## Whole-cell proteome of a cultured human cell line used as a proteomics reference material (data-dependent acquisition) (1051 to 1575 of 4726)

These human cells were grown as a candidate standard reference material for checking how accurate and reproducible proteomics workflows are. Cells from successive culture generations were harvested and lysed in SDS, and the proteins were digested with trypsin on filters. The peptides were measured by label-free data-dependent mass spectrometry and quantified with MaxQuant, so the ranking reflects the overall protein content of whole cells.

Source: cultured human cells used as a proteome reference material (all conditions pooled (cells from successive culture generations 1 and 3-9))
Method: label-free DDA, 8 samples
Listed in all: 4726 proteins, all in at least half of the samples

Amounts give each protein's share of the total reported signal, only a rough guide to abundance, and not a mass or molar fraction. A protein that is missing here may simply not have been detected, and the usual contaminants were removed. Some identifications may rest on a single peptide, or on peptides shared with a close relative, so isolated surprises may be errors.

| rank | gene | amount (ppm) | seen in |
| --- | --- | --- | --- |
| 1051 | CPSF6 | 110 | 8/8 |
| 1052 | SRP72 | 110 | 8/8 |
| 1053 | TMEM205 | 110 | 8/8 |
| 1054 | NDRG1 | 110 | 8/8 |
| 1055 | GDA | 110 | 8/8 |
| 1056 | RTRAF | 110 | 8/8 |
| 1057 | PPA2 | 110 | 8/8 |
| 1058 | TUBB2A | 110 | 8/8 |
| 1059 | GTF2I | 100 | 8/8 |
| 1060 | SRM | 100 | 8/8 |
| 1061 | ERLIN2 | 100 | 8/8 |
| 1062 | TWF2 | 100 | 8/8 |
| 1063 | TMX1 | 100 | 8/8 |
| 1064 | AP2M1 | 100 | 8/8 |
| 1065 | GNA13 | 100 | 8/8 |
| 1066 | CAMK2D | 100 | 8/8 |
| 1067 | COPA | 100 | 8/8 |
| 1068 | MCM4 | 100 | 8/8 |
| 1069 | TMEM123 | 100 | 8/8 |
| 1070 | SPATS2L | 100 | 8/8 |
| 1071 | CD44 | 100 | 8/8 |
| 1072 | CIRBP | 100 | 8/8 |
| 1073 | SF3B3 | 100 | 8/8 |
| 1074 | COPE | 100 | 8/8 |
| 1075 | TMED9 | 100 | 8/8 |
| 1076 | TNPO1 | 100 | 8/8 |
| 1077 | ATP5MJ | 100 | 8/8 |
| 1078 | CYBA | 100 | 8/8 |
| 1079 | UBE2K | 100 | 8/8 |
| 1080 | HSD17B4 | 100 | 8/8 |
| 1081 | MYO1C | 100 | 8/8 |
| 1082 | CISD2 | 100 | 8/8 |
| 1083 | NDUFA3 | 100 | 8/8 |
| 1084 | DLST | 100 | 8/8 |
| 1085 | TMEM97 | 100 | 8/8 |
| 1086 | DDOST | 100 | 8/8 |
| 1087 | IMPA1 | 100 | 8/8 |
| 1088 | DTD1 | 100 | 8/8 |
| 1089 | FUBP3 | 100 | 8/8 |
| 1090 | RAB35 | 100 | 8/8 |
| 1091 | GSS | 99 | 8/8 |
| 1092 | SF3B1 | 99 | 8/8 |
| 1093 | STOM | 99 | 8/8 |
| 1094 | HP1BP3 | 99 | 8/8 |
| 1095 | KTN1 | 99 | 8/8 |
| 1096 | PRKCA | 98 | 8/8 |
| 1097 | PGM1 | 98 | 8/8 |
| 1098 | LAMP1 | 98 | 8/8 |
| 1099 | COX7C | 98 | 8/8 |
| 1100 | CHMP2B | 98 | 8/8 |
| 1101 | PSPC1 | 98 | 8/8 |
| 1102 | H2BC13/H2BC1 | 97 | 8/8 |
| 1103 | STAU1 | 97 | 8/8 |
| 1104 | PTPN1 | 97 | 8/8 |
| 1105 | PON2 | 97 | 8/8 |
| 1106 | HEXA | 97 | 8/8 |
| 1107 | DCTN2 | 97 | 8/8 |
| 1108 | YTHDF3 | 96 | 8/8 |
| 1109 | CTNNA1 | 96 | 8/8 |
| 1110 | EHD4 | 96 | 8/8 |
| 1111 | NMT1 | 96 | 8/8 |
| 1112 | UBXN1 | 96 | 8/8 |
| 1113 | ME1 | 95 | 8/8 |
| 1114 | ATL3 | 95 | 8/8 |
| 1115 | IDH3A | 95 | 8/8 |
| 1116 | LRRFIP1 | 95 | 8/8 |
| 1117 | PSMD8 | 95 | 8/8 |
| 1118 | AP1B1 | 95 | 8/8 |
| 1119 | MRTO4 | 95 | 8/8 |
| 1120 | TIMM8B | 94 | 8/8 |
| 1121 | EIF3H | 94 | 8/8 |
| 1122 | NDUFB1 | 94 | 8/8 |
| 1123 | DRG1 | 94 | 8/8 |
| 1124 | COPG1 | 94 | 8/8 |
| 1125 | SPAG9 | 94 | 8/8 |
| 1126 | CALD1 | 94 | 8/8 |
| 1127 | CISD1 | 94 | 8/8 |
| 1128 | PFKM | 94 | 8/8 |
| 1129 | MT-ND3 | 94 | 8/8 |
| 1130 | OSTC | 93 | 8/8 |
| 1131 | NUDCD1 | 93 | 8/8 |
| 1132 | GBE1 | 93 | 8/8 |
| 1133 | DPM1 | 93 | 8/8 |
| 1134 | DBN1 | 93 | 8/8 |
| 1135 | GGCT | 93 | 8/8 |
| 1136 | TBL1XR1 | 93 | 8/8 |
| 1137 | LSM4 | 93 | 8/8 |
| 1138 | NDUFAB1 | 92 | 8/8 |
| 1139 | TIMM23/TIMM23B | 92 | 8/8 |
| 1140 | TMEM70 | 92 | 8/8 |
| 1141 | PABPN1 | 92 | 8/8 |
| 1142 | SARS1 | 92 | 8/8 |
| 1143 | MAVS | 92 | 8/8 |
| 1144 | TSPAN3 | 92 | 8/8 |
| 1145 | HSD17B11 | 92 | 8/8 |
| 1146 | HEBP1 | 92 | 8/8 |
| 1147 | GALE | 92 | 8/8 |
| 1148 | HIGD2A | 92 | 6/8 |
| 1149 | UBA52/UBB/UBC | 92 | 8/8 |
| 1150 | NDUFB10 | 92 | 8/8 |
| 1151 | SUPT16H | 91 | 8/8 |
| 1152 | DDX6 | 91 | 8/8 |
| 1153 | MARS1 | 91 | 8/8 |
| 1154 | NIT2 | 91 | 8/8 |
| 1155 | BLVRA | 91 | 8/8 |
| 1156 | SRC | 91 | 8/8 |
| 1157 | XPO1 | 91 | 8/8 |
| 1158 | FN1 | 91 | 8/8 |
| 1159 | PAFAH1B2 | 91 | 8/8 |
| 1160 | DDX18 | 90 | 8/8 |
| 1161 | MIX23 | 90 | 8/8 |
| 1162 | SULT1A4/SULT1A3 | 90 | 8/8 |
| 1163 | SERF2 | 90 | 6/8 |
| 1164 | RBM39 | 90 | 8/8 |
| 1165 | CLNS1A | 90 | 8/8 |
| 1166 | LYPLA1 | 90 | 8/8 |
| 1167 | RAE1 | 90 | 8/8 |
| 1168 | ENO2 | 90 | 8/8 |
| 1169 | HADH | 90 | 8/8 |
| 1170 | TOMM34 | 90 | 8/8 |
| 1171 | XPOT | 90 | 8/8 |
| 1172 | PMM2 | 89 | 8/8 |
| 1173 | ARF5 | 89 | 8/8 |
| 1174 | CNP | 89 | 8/8 |
| 1175 | BID | 89 | 8/8 |
| 1176 | LAMTOR2 | 89 | 8/8 |
| 1177 | HINT2 | 89 | 8/8 |
| 1178 | RALA | 89 | 8/8 |
| 1179 | ATP6V1C1 | 89 | 8/8 |
| 1180 | SBDS | 89 | 8/8 |
| 1181 | NIBAN2 | 89 | 8/8 |
| 1182 | IFI16 | 89 | 8/8 |
| 1183 | PC | 89 | 8/8 |
| 1184 | SRP54 | 88 | 8/8 |
| 1185 | NAA10 | 88 | 8/8 |
| 1186 | DERL1 | 88 | 8/8 |
| 1187 | CUTA | 88 | 8/8 |
| 1188 | CLDN4/CLDN9/CLDN6/… | 88 | 8/8 |
| 1189 | TPM1 | 88 | 8/8 |
| 1190 | FARSB | 88 | 8/8 |
| 1191 | VPS26A | 87 | 8/8 |
| 1192 | EIF5 | 87 | 8/8 |
| 1193 | SGTA | 87 | 8/8 |
| 1194 | MGST2 | 87 | 8/8 |
| 1195 | FAM3C | 86 | 8/8 |
| 1196 | CBR3 | 86 | 8/8 |
| 1197 | PCYT2 | 86 | 8/8 |
| 1198 | PYM1 | 86 | 8/8 |
| 1199 | ALDH1B1 | 86 | 8/8 |
| 1200 | DHCR24 | 86 | 8/8 |
| 1201 | UCHL5 | 85 | 8/8 |
| 1202 | PCNP | 85 | 8/8 |
| 1203 | SRPRB | 85 | 8/8 |
| 1204 | BRI3BP | 85 | 8/8 |
| 1205 | ZYX | 85 | 8/8 |
| 1206 | ACSL4 | 84 | 8/8 |
| 1207 | ATP6V1E1 | 84 | 8/8 |
| 1208 | ATP5MG | 84 | 8/8 |
| 1209 | ATP2B1 | 84 | 8/8 |
| 1210 | ELOVL5 | 84 | 8/8 |
| 1211 | SLC7A5 | 83 | 8/8 |
| 1212 | GPD2 | 83 | 8/8 |
| 1213 | FAHD1 | 83 | 8/8 |
| 1214 | NQO2 | 83 | 8/8 |
| 1215 | MPDU1 | 83 | 8/8 |
| 1216 | BORCS6 | 83 | 8/8 |
| 1217 | NHP2 | 83 | 8/8 |
| 1218 | ATP6V1A | 83 | 8/8 |
| 1219 | CTPS1 | 83 | 8/8 |
| 1220 | TMT1B | 82 | 8/8 |
| 1221 | ERO1A | 82 | 8/8 |
| 1222 | ACTL6A | 82 | 8/8 |
| 1223 | STMN2 | 81 | 8/8 |
| 1224 | GCN1 | 81 | 8/8 |
| 1225 | CARS1 | 81 | 8/8 |
| 1226 | SRXN1 | 81 | 8/8 |
| 1227 | LPP | 81 | 8/8 |
| 1228 | STT3A | 81 | 8/8 |
| 1229 | DNAJC8 | 80 | 8/8 |
| 1230 | ERP44 | 80 | 8/8 |
| 1231 | SRP68 | 80 | 8/8 |
| 1232 | OCIAD1 | 80 | 8/8 |
| 1233 | ABHD14B | 80 | 8/8 |
| 1234 | MYG1 | 80 | 8/8 |
| 1235 | SAP18 | 80 | 8/8 |
| 1236 | MTAP | 80 | 8/8 |
| 1237 | ACBD3 | 80 | 8/8 |
| 1238 | TUBA4A | 79 | 8/8 |
| 1239 | APOL2 | 79 | 8/8 |
| 1240 | IMPDH1 | 79 | 8/8 |
| 1241 | PHGDH | 79 | 8/8 |
| 1242 | BLMH | 79 | 8/8 |
| 1243 | MYBBP1A | 79 | 8/8 |
| 1244 | NIPSNAP1 | 78 | 8/8 |
| 1245 | GALK1 | 78 | 8/8 |
| 1246 | ARL1 | 78 | 8/8 |
| 1247 | ACTR1A | 78 | 8/8 |
| 1248 | PAFAH1B3 | 78 | 8/8 |
| 1249 | SWAP70 | 78 | 8/8 |
| 1250 | UMPS | 78 | 8/8 |
| 1251 | MAPK1 | 78 | 8/8 |
| 1252 | RLIG1 | 78 | 8/8 |
| 1253 | LAP3 | 77 | 8/8 |
| 1254 | SH3GLB1 | 77 | 8/8 |
| 1255 | GRWD1 | 77 | 8/8 |
| 1256 | ZC3H15 | 77 | 8/8 |
| 1257 | DNAJC7 | 77 | 8/8 |
| 1258 | ARPC5L | 77 | 8/8 |
| 1259 | SRSF10 | 76 | 8/8 |
| 1260 | SRRT | 76 | 8/8 |
| 1261 | LYAR | 76 | 8/8 |
| 1262 | STX7 | 76 | 8/8 |
| 1263 | ESYT1 | 76 | 8/8 |
| 1264 | FTSJ3 | 76 | 8/8 |
| 1265 | RNPS1 | 76 | 8/8 |
| 1266 | NDUFA2 | 76 | 8/8 |
| 1267 | AK1 | 76 | 8/8 |
| 1268 | DUSP3 | 76 | 8/8 |
| 1269 | IDH3B | 76 | 8/8 |
| 1270 | PPP1CA | 76 | 8/8 |
| 1271 | CHCHD4 | 76 | 7/8 |
| 1272 | VAPB | 76 | 8/8 |
| 1273 | SLC16A3 | 76 | 8/8 |
| 1274 | SCP2 | 75 | 8/8 |
| 1275 | SURF4 | 75 | 8/8 |
| 1276 | NDUFS3 | 75 | 8/8 |
| 1277 | DBNL | 75 | 8/8 |
| 1278 | ATRIP | 75 | 5/8 |
| 1279 | MBNL1/MBNL2 | 75 | 8/8 |
| 1280 | GGH | 75 | 8/8 |
| 1281 | CLPP | 75 | 8/8 |
| 1282 | FIS1 | 75 | 7/8 |
| 1283 | SNRNP200 | 75 | 8/8 |
| 1284 | C8orf33 | 74 | 8/8 |
| 1285 | USP5 | 74 | 8/8 |
| 1286 | NAA50 | 74 | 8/8 |
| 1287 | H1-1 | 74 | 8/8 |
| 1288 | TIAL1 | 74 | 8/8 |
| 1289 | ACO1 | 74 | 8/8 |
| 1290 | RRS1 | 74 | 8/8 |
| 1291 | DNM1L | 74 | 8/8 |
| 1292 | ENAH | 74 | 8/8 |
| 1293 | CYB5R1 | 73 | 8/8 |
| 1294 | GTPBP4 | 73 | 8/8 |
| 1295 | NDUFAF2 | 73 | 8/8 |
| 1296 | NPLOC4 | 73 | 8/8 |
| 1297 | MAPRE2 | 73 | 8/8 |
| 1298 | AKR1C2 | 73 | 8/8 |
| 1299 | XRN2 | 73 | 8/8 |
| 1300 | ALDH7A1 | 73 | 8/8 |
| 1301 | ENTPD5 | 72 | 8/8 |
| 1302 | EPS8 | 72 | 8/8 |
| 1303 | PDHB | 72 | 8/8 |
| 1304 | PRPF8 | 72 | 8/8 |
| 1305 | PCYOX1 | 72 | 8/8 |
| 1306 | ATG3 | 71 | 8/8 |
| 1307 | NPC1 | 71 | 8/8 |
| 1308 | TRIM72 | 71 | 8/8 |
| 1309 | ABCF1 | 71 | 8/8 |
| 1310 | PITPNA | 71 | 8/8 |
| 1311 | BAIAP2L1 | 71 | 8/8 |
| 1312 | SEC11A | 70 | 8/8 |
| 1313 | AIP | 70 | 8/8 |
| 1314 | UGT1A10/UGT1A7 | 70 | 8/8 |
| 1315 | EBNA1BP2 | 70 | 8/8 |
| 1316 | VMA21 | 70 | 8/8 |
| 1317 | ARL8B | 69 | 8/8 |
| 1318 | DNAJC9 | 69 | 8/8 |
| 1319 | FAM136A | 69 | 8/8 |
| 1320 | PDLIM5 | 69 | 8/8 |
| 1321 | RNASET2 | 69 | 8/8 |
| 1322 | SRI | 69 | 8/8 |
| 1323 | GART | 69 | 8/8 |
| 1324 | KGD4 | 69 | 8/8 |
| 1325 | USO1 | 69 | 8/8 |
| 1326 | PPID | 69 | 8/8 |
| 1327 | NSF | 69 | 8/8 |
| 1328 | BET1 | 69 | 4/8 |
| 1329 | CENPV | 68 | 8/8 |
| 1330 | RRAS | 68 | 8/8 |
| 1331 | TPR | 68 | 8/8 |
| 1332 | BCCIP | 68 | 8/8 |
| 1333 | GNAI3 | 68 | 8/8 |
| 1334 | GFM1 | 68 | 8/8 |
| 1335 | SLC35F6 | 68 | 8/8 |
| 1336 | CHMP4A | 68 | 8/8 |
| 1337 | ITPA | 68 | 8/8 |
| 1338 | SMARCA5 | 68 | 8/8 |
| 1339 | MYH10 | 68 | 8/8 |
| 1340 | PQBP1 | 68 | 8/8 |
| 1341 | CSTF2 | 67 | 8/8 |
| 1342 | PXN | 67 | 8/8 |
| 1343 | NASP | 67 | 8/8 |
| 1344 | MGST3 | 67 | 7/8 |
| 1345 | EML4 | 67 | 8/8 |
| 1346 | MXRA7 | 67 | 8/8 |
| 1347 | ACAT2 | 67 | 8/8 |
| 1348 | MCRIP1 | 67 | 8/8 |
| 1349 | NTMT1 | 67 | 8/8 |
| 1350 | UBQLN2 | 67 | 8/8 |
| 1351 | CHD4 | 67 | 8/8 |
| 1352 | IARS2 | 66 | 8/8 |
| 1353 | CTNNB1 | 66 | 8/8 |
| 1354 | PIN4 | 66 | 8/8 |
| 1355 | TOP2A | 66 | 8/8 |
| 1356 | BAG3 | 66 | 8/8 |
| 1357 | TTLL12 | 66 | 8/8 |
| 1358 | COX7A2L | 66 | 8/8 |
| 1359 | LAMTOR1 | 66 | 8/8 |
| 1360 | GYG1 | 66 | 8/8 |
| 1361 | RAB18 | 66 | 8/8 |
| 1362 | POLR2E | 66 | 8/8 |
| 1363 | MICOS13 | 66 | 8/8 |
| 1364 | GATD3 | 66 | 8/8 |
| 1365 | TMEM263 | 65 | 8/8 |
| 1366 | LUC7L3 | 65 | 8/8 |
| 1367 | CETN2 | 65 | 8/8 |
| 1368 | DLAT | 65 | 8/8 |
| 1369 | SDHB | 65 | 8/8 |
| 1370 | SLC38A2 | 65 | 8/8 |
| 1371 | CRK | 65 | 8/8 |
| 1372 | CD151 | 65 | 8/8 |
| 1373 | SUMO1 | 65 | 8/8 |
| 1374 | IMPA2 | 65 | 8/8 |
| 1375 | MDK | 65 | 8/8 |
| 1376 | CHLSN | 65 | 8/8 |
| 1377 | TIMM10 | 64 | 8/8 |
| 1378 | NACA | 64 | 8/8 |
| 1379 | SF3B6 | 64 | 8/8 |
| 1380 | TMED7 | 64 | 8/8 |
| 1381 | DTYMK | 64 | 8/8 |
| 1382 | CDC5L | 64 | 8/8 |
| 1383 | GMFB | 64 | 8/8 |
| 1384 | POLR2L | 64 | 8/8 |
| 1385 | AGPS | 63 | 8/8 |
| 1386 | TMED5 | 63 | 8/8 |
| 1387 | NOLC1 | 63 | 8/8 |
| 1388 | PSMD5 | 63 | 8/8 |
| 1389 | NUP62 | 63 | 8/8 |
| 1390 | MCU | 62 | 8/8 |
| 1391 | PPIL1 | 62 | 8/8 |
| 1392 | FAM120A | 62 | 8/8 |
| 1393 | ARFIP1 | 62 | 8/8 |
| 1394 | ATP6V0D1 | 61 | 8/8 |
| 1395 | ACO2 | 61 | 8/8 |
| 1396 | CCDC47 | 61 | 8/8 |
| 1397 | BZW1 | 61 | 8/8 |
| 1398 | CLIP1 | 61 | 8/8 |
| 1399 | BPNT1 | 61 | 8/8 |
| 1400 | ASNS | 61 | 8/8 |
| 1401 | LARS1 | 61 | 8/8 |
| 1402 | RBM47 | 61 | 8/8 |
| 1403 | MYL1/MYL3 | 60 | 8/8 |
| 1404 | CPOX | 60 | 8/8 |
| 1405 | PPP5C | 60 | 8/8 |
| 1406 | UBL4A | 60 | 8/8 |
| 1407 | SMAD3 | 60 | 8/8 |
| 1408 | ABHD10 | 60 | 8/8 |
| 1409 | TPP1 | 60 | 8/8 |
| 1410 | DHRS3 | 60 | 8/8 |
| 1411 | SKIC8 | 59 | 8/8 |
| 1412 | DDX39A | 59 | 8/8 |
| 1413 | SAMM50 | 59 | 8/8 |
| 1414 | NAT10 | 59 | 8/8 |
| 1415 | TTC1 | 59 | 8/8 |
| 1416 | TUBB6 | 59 | 8/8 |
| 1417 | MRPS7 | 59 | 8/8 |
| 1418 | SCAMP4 | 59 | 8/8 |
| 1419 | UBE2G1 | 59 | 8/8 |
| 1420 | ARPP19 | 59 | 8/8 |
| 1421 | RFC2 | 59 | 8/8 |
| 1422 | SNX5 | 59 | 8/8 |
| 1423 | NUP210 | 59 | 8/8 |
| 1424 | AP2A1 | 58 | 8/8 |
| 1425 | ABHD12 | 58 | 8/8 |
| 1426 | PPP1CC | 58 | 8/8 |
| 1427 | DPP4 | 58 | 8/8 |
| 1428 | RBM25 | 58 | 8/8 |
| 1429 | ATXN2L | 58 | 8/8 |
| 1430 | CKS1B | 58 | 8/8 |
| 1431 | CAVIN3 | 58 | 8/8 |
| 1432 | DKC1 | 58 | 8/8 |
| 1433 | ACAD9 | 58 | 8/8 |
| 1434 | MAP2K2 | 58 | 8/8 |
| 1435 | PRPF40A | 58 | 8/8 |
| 1436 | ARMC10 | 58 | 8/8 |
| 1437 | ESD | 58 | 8/8 |
| 1438 | CAVIN2 | 58 | 8/8 |
| 1439 | MKKS | 58 | 6/8 |
| 1440 | CREB1 | 58 | 8/8 |
| 1441 | CLINT1 | 57 | 8/8 |
| 1442 | PRXL2A | 57 | 8/8 |
| 1443 | CCAR2 | 57 | 8/8 |
| 1444 | MTA2 | 57 | 8/8 |
| 1445 | TOMM20 | 57 | 8/8 |
| 1446 | WDR12 | 57 | 8/8 |
| 1447 | PFDN1 | 57 | 8/8 |
| 1448 | THRAP3 | 57 | 8/8 |
| 1449 | GIPC1 | 57 | 8/8 |
| 1450 | ASAH1 | 56 | 8/8 |
| 1451 | KATNAL2 | 56 | 8/8 |
| 1452 | AP3S1 | 56 | 8/8 |
| 1453 | HUWE1 | 56 | 8/8 |
| 1454 | RIDA | 56 | 8/8 |
| 1455 | TRAM1 | 56 | 8/8 |
| 1456 | UBQLN4 | 56 | 8/8 |
| 1457 | LETM1 | 56 | 8/8 |
| 1458 | SMC3 | 56 | 8/8 |
| 1459 | UBE2A | 56 | 8/8 |
| 1460 | NDUFB11 | 56 | 8/8 |
| 1461 | RNPEP | 56 | 8/8 |
| 1462 | PRMT5 | 55 | 8/8 |
| 1463 | HMGA2 | 55 | 8/8 |
| 1464 | BUD31 | 55 | 8/8 |
| 1465 | TFAM | 55 | 8/8 |
| 1466 | SELENOI | 55 | 7/8 |
| 1467 | CHMP6 | 55 | 8/8 |
| 1468 | UBE2V2 | 55 | 8/8 |
| 1469 | PHF5A | 55 | 8/8 |
| 1470 | NDUFS5 | 55 | 8/8 |
| 1471 | UGGT1 | 55 | 8/8 |
| 1472 | PURB | 54 | 8/8 |
| 1473 | THEM6 | 54 | 8/8 |
| 1474 | NUP85 | 54 | 8/8 |
| 1475 | KPNA1 | 54 | 8/8 |
| 1476 | DCPS | 54 | 8/8 |
| 1477 | DCUN1D5 | 54 | 8/8 |
| 1478 | ZMPSTE24 | 54 | 8/8 |
| 1479 | HSDL2 | 54 | 8/8 |
| 1480 | TMCO1 | 54 | 8/8 |
| 1481 | UQCRH | 54 | 5/8 |
| 1482 | FLOT1 | 54 | 8/8 |
| 1483 | PITPNB | 54 | 8/8 |
| 1484 | GPRC5A | 54 | 8/8 |
| 1485 | RPS27L | 54 | 8/8 |
| 1486 | RCC2 | 54 | 8/8 |
| 1487 | ENY2 | 54 | 8/8 |
| 1488 | CMAS | 53 | 8/8 |
| 1489 | CAT | 53 | 8/8 |
| 1490 | ZNRD2 | 53 | 8/8 |
| 1491 | AP2S1 | 53 | 7/8 |
| 1492 | SF3B4 | 53 | 8/8 |
| 1493 | RAMAC/RAMACL | 53 | 8/8 |
| 1494 | GAR1 | 53 | 8/8 |
| 1495 | HDAC2 | 53 | 8/8 |
| 1496 | RSL24D1 | 53 | 8/8 |
| 1497 | NT5C | 53 | 8/8 |
| 1498 | BCLAF1 | 53 | 8/8 |
| 1499 | SMU1 | 53 | 8/8 |
| 1500 | WDR82 | 53 | 8/8 |
| 1501 | FAH | 53 | 8/8 |
| 1502 | PUS7 | 53 | 8/8 |
| 1503 | TRIM47 | 53 | 8/8 |
| 1504 | VTA1 | 53 | 8/8 |
| 1505 | PITRM1 | 52 | 8/8 |
| 1506 | HGS | 52 | 8/8 |
| 1507 | SRSF11 | 52 | 8/8 |
| 1508 | SLC2A1 | 52 | 8/8 |
| 1509 | PSMF1 | 52 | 8/8 |
| 1510 | APH1A | 52 | 8/8 |
| 1511 | RPRD1B | 52 | 8/8 |
| 1512 | SNAP23 | 52 | 8/8 |
| 1513 | SNX1 | 52 | 8/8 |
| 1514 | UBXN4 | 52 | 8/8 |
| 1515 | GPAT3 | 52 | 8/8 |
| 1516 | SEC31A | 52 | 8/8 |
| 1517 | STAM | 51 | 8/8 |
| 1518 | GPRC5C | 51 | 8/8 |
| 1519 | CSDE1 | 51 | 8/8 |
| 1520 | MYOF | 51 | 8/8 |
| 1521 | HAT1 | 51 | 8/8 |
| 1522 | PNPO | 51 | 8/8 |
| 1523 | TRNT1 | 51 | 8/8 |
| 1524 | HTATSF1 | 51 | 8/8 |
| 1525 | ANO10 | 51 | 8/8 |
| 1526 | PPP1R12A | 51 | 8/8 |
| 1527 | BAG6 | 50 | 8/8 |
| 1528 | YKT6 | 50 | 8/8 |
| 1529 | TRIP6 | 50 | 8/8 |
| 1530 | TSNAX | 50 | 8/8 |
| 1531 | GET3 | 50 | 8/8 |
| 1532 | GNPNAT1 | 50 | 8/8 |
| 1533 | BCAT2 | 50 | 8/8 |
| 1534 | STT3B | 50 | 8/8 |
| 1535 | PES1 | 50 | 8/8 |
| 1536 | NUDT1 | 50 | 8/8 |
| 1537 | NIP7 | 50 | 8/8 |
| 1538 | RPA2 | 50 | 8/8 |
| 1539 | BPNT2 | 50 | 8/8 |
| 1540 | MRPL41 | 50 | 8/8 |
| 1541 | NAE1 | 50 | 8/8 |
| 1542 | KRTCAP2 | 50 | 8/8 |
| 1543 | SF3A2 | 50 | 8/8 |
| 1544 | PROCR | 50 | 8/8 |
| 1545 | TSG101 | 50 | 8/8 |
| 1546 | DDX47 | 50 | 8/8 |
| 1547 | USP7 | 49 | 8/8 |
| 1548 | TXNDC12 | 49 | 8/8 |
| 1549 | GHITM | 49 | 8/8 |
| 1550 | HSPBP1 | 49 | 8/8 |
| 1551 | IST1 | 49 | 8/8 |
| 1552 | EIF4G2 | 49 | 8/8 |
| 1553 | GBA1 | 49 | 8/8 |
| 1554 | RNF213 | 49 | 8/8 |
| 1555 | LLPH | 49 | 7/8 |
| 1556 | NDUFB9 | 49 | 8/8 |
| 1557 | LAMTOR4 | 49 | 7/8 |
| 1558 | PDHA1 | 49 | 8/8 |
| 1559 | GOLT1B | 49 | 6/8 |
| 1560 | UCK2 | 49 | 8/8 |
| 1561 | VSIG1 | 49 | 8/8 |
| 1562 | PTBP3 | 49 | 8/8 |
| 1563 | TSPAN6 | 49 | 8/8 |
| 1564 | NAA15 | 49 | 8/8 |
| 1565 | EMC2 | 48 | 8/8 |
| 1566 | ARFGAP1 | 48 | 8/8 |
| 1567 | CNN3 | 48 | 8/8 |
| 1568 | FAM98B | 48 | 8/8 |
| 1569 | WNK1 | 48 | 8/8 |
| 1570 | IKBIP | 48 | 8/8 |
| 1571 | STK39 | 48 | 8/8 |
| 1572 | MYO6 | 48 | 8/8 |
| 1573 | IDH3G | 48 | 8/8 |
| 1574 | HIGD1A | 48 | 7/8 |
| 1575 | PPIF | 48 | 8/8 |